apm3 – AP-3 complex subunit mu in Schizosaccharomyces pombe

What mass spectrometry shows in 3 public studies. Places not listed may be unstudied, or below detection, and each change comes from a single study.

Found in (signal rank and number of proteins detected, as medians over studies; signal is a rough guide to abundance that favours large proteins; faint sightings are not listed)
• cultured cells; no. 2000 of 3600 (1 study)

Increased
• thiamine (4 h, slp1 repression) vs 0 h — fission yeast p41-nmt1:slp1 cells grown in EMM — 1.7-fold (n=4)
• thiamine (5 h, slp1 repression) vs 0 h — fission yeast p41-nmt1:slp1 cells grown in EMM — 1.6-fold (n=4)
• thiamine (6 h, slp1 repression) vs 0 h — fission yeast p41-nmt1:slp1 cells grown in EMM — 2-fold (n=4)
• phosphate-free medium for 24 h vs before starvation — Schizosaccharomyces pombe whole-cell lysates — 1.3-fold